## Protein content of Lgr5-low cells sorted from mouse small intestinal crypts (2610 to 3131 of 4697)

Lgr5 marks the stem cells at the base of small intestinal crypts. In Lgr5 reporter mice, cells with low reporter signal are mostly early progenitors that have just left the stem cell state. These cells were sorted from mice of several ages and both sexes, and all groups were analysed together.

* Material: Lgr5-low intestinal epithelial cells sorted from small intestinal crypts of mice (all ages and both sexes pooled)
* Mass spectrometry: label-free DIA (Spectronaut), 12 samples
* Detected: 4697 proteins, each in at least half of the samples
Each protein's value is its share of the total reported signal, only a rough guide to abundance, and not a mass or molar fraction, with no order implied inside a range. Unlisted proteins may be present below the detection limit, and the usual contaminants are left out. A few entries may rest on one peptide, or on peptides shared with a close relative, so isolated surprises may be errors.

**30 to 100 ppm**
Abcb11; Abcd1; Abhd6; Ace; Acox3; Actr10; Acy3; Acyp1; Agk; Agmo; Akap8; Alcam; Anks4b; Anxa6; Ap2a2; Ap3m1; Apoe; Arfgap1; Arfgef1; Babam1; Babam2; Bcar1; Bcas2; Bcl2l13; Brd3; Ca1; Cand2; Carm1; Cask.
Ccdc25; Cd2bp2; Cdc73; Cdk11b; Cdk5rap3; Chchd7; Chlsn; Chmp2b; Ciapin1; Cib1; Clptm1; Commd2; Cops6; Cox6a1; Cst3; Cwc15; Cyfip2; Cyp20a1; Dcaf7; Dctpp1; Ddx18; Ddx47; Dlg3; Dock1; Dock7; Echdc2; Eef1e1; Eif2ak2; Elac2.
Elovl7; Emb; Emg1; Endod1; Ephb3; Eps15l1; Ergic3; Etv6; Fads2; Fam107b; Fam210a; Fblim1; Fdxr; Flii; Fxn; Gaa; Galnt3; Gcnt3; Get4; Ggact; Git1; Glul; Gopc; Grb7; Gsn; Gtf2b; Hells; Hid1; Higd1a.
Hnrnph2; Hpca; Hs1bp3; Hspa13; Ifi30; Irf2bp1; Irf6; Isca1; Isca2; Iscu; Kpna1; Krtcap2; L2hgdh; Larp7; Ldb3; Lnpep; Lsm14b; Lzic; Macrod1; Mcat; Memo1; Mocs1; Mrpl20; Mrpl47; Naa10; Nae1; Nceh1; Nfia; Nfib.
Nfyb; Nfyc; Nit1; Nmd3; Nmes1; Nop10; Nploc4; Nqo2; Nsa2; Nudt7; Nup107; Opa3; Ig kappa chain V-III region PC 2880/PC 1229 (P01654); Ig heavy chain V region AC38 205.12 (P06330); Paip2; Paox; Pdk2; Pdzk1; Pes1; Pfdn5; Phyh; Pipox; Pitpnb; Plcg2; Pnn; Polr1f; Ppme1; Ppp1r14b; Ppp2r5c.
Prap1; Prim2; Prkci; Prrc2a; Psme3ip1; Ptpn6; Pxn; Qtrt1; Rab27b; Rad50; Rbm12; Rbm17; Rbm22; Rbm4; Rdh12; Rdh14; Retreg3; Rfc1; Rhot1; Rhpn2; Rint1; Rnaseh2a; Rnf2; Rnf213; Rnf40; Rrp12; Rsu1; Sar1a; Sbno1.
Scamp1; Scamp4; Sdf4; Shoc2; Sin3a; Slbp; Slc2a2; Slc4a4; Slc7a5; Slc7a8; Smu1; Snf8; Snrpf; Spg7; Spryd7; Ssu72; Stx17; Stx8; Stxbp2; Sult1c2; Surf4; Swi5; Tbcd; Terf2ip; Thyn1; Timm22; Tk1; Tle3; Tm9sf1.
Tmx3; Tor1aip1; Tp53rkb; Tsen34; Ube2v1; Ubp1; Utp18; Vrk3; Wasl; Wbp2; Wipi2; Wls; Wtap; Xab2; Xylb; Yipf5; Zyx.

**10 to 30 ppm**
A1cf; Abr; Acadsb; Acsl3; Adgrg7; Adprs; Aga; Agfg1; Agmat; Agpat2; Agpat5; Ahcyl1; Akr1e2; Alox5ap; Amer1.
Ankmy2; Ankzf1; Ano6; Ap1s1; Ap3d1; Apaf1; Aqr; Araf; Arhgap17; Arhgap27; Armh3; Arrb1; Aspa; Aspscr1; Atp6v0a2.
Atxn10; Bcas1; Bcs1l; Bet1; Birc6; Brd2; Brix1; Bsdc1; Bud23; Bud31; Ccdc134; Ccdc51; Ccdc6; Ccdc9; Ccs.
Cdc123; Cdc40; Cdk1; Cdk9; Cdkn2aip; Cert1; Chchd6; Chek2; Chmp5; Chordc1; Ciao2b; Clec2i; Clmn; Clptm1l; Cmc2.
Cnot3; Cobl; Cog7; Commd3; Cox15; Cpd; Cpq; Cpsf7; Cr1l; Crat; Crnkl1; Cryzl1; Csad; Csnk2a2; Csnk2b.
Ctcf; Cul5; Cybc1; Cystm1; Dapk3; Dcaf13; Dennd4c; Deptor; Dguok; Dhx32; Dido1; Dmac1; Dnah12; Dnajb12; Dpp7.
Dtd2; Eif2b1; Eipr1; Eloa; Emc3; Ensa; Esyt2; Exoc7; Exosc2; Fads1; Fam20b; Fam241b; Fam50a; Fcgrt; Fsd1l.
Fundc2; Fut8; Gabarapl2; Gata4; Gatad2b; Gatb; Gcsh; Gemin5; Gga1; Golph3; Gosr1; Gpat3; Gripap1; Grk2; Grwd1.
Gtf2f2; Gtpbp4; Gtpbp8; Guk1; Hars2; Hccs; Hck; Hmbs; Hmgn1; Hmox2; Hpdl; Hsd11b2; Hypk; Ilkap; Impa2.
Inppl1; Ints3; Iws1; Jmjd6; Kdsr; Kras; Kyat1; Kyat3; Lactb2; Ldah; Ldlr; Lemd2; Lmf1; Lnpk; Lss.
Ltv1; Macf1; Mapk9; Mgat4a; Minpp1; Mmaa; Mmgt1; Mov10; Mrfap1; Mrpl2; Mrpl3; Mrpl30; Mrpl54; Mrps10; Mrps16.
Mrps25; Mrps7; Msi1; Mthfd2; Mtor; Myo1e; Nacc1; Ncaph; Ncbp3; Nck2; Ndrg2; Ndufaf1; Nle1; Nme3; Nol7.
Nop16; Npepl1; Nr3c1; Nrf1; Ntpcr; Nudt16; Nudt16l1; Nudt3; Oard1; Ormdl2; Otud6b; Paip1; Pak1ip1; Pals2; Pam16.
Pank3; Pbrm1; Pdcd11; Pdia2; Pex11b; Pex14; Pex19; Pex6; Pgam5; Pglyrp1; Pkn1; Pkp1; Pkp4; Plb1; Pola1.
Polr1c; Ppig; Ppm1a; Ppp1r10; Ppp1r9b; Praf2; Prkaa2; Prkar1a; Pter; Pts; Pum3; Pyurf; Uncharacterized protein FLJ45252 homolog (Q6PIU9); Ashwin (Q922M7); Rab27a.
Raf1; Rala; Ralb; Rcn2; Rock1; Rpa2; Rpf2; Rpp30; Rrs1; RtcA; Rtf1; Saal1; Sars2; Scamp2; Scfd2.
Scly; Sdsl; Sel1l; Sema4b; Setd3; Shpk; Siae; Slc26a2; Slc2a3; Slc33a1; Slc34a2; Slc35a1; Slc35a3; Slc3a1; Slc7a1.
Slk; Smap2; Smndc1; Smyd5; Snrpb2; Sorbs2; Spint1; Srek1; Srp9; Stxbp3; Sumf1; Surf1; Svip; Sympk; Sypl1.
Taf10; Tap1; Tbl3; Thnsl2; Tiprl; Tmed3; Tmem87a; Tollip; Trappc1; Trappc2l; Trmt2a; Tsc22d1; Tsr2; Tubal3; Twf2.
Tyms; Uba3; Ube3a; Ufsp2; Use1; Vps26b; Vps72; Vsig10; Wapl; Wdr11; Wdr12; Xpo5; Zbtb7a; Zbtb8os; Zc3h11a.
Zfp36l2; Zfpm1.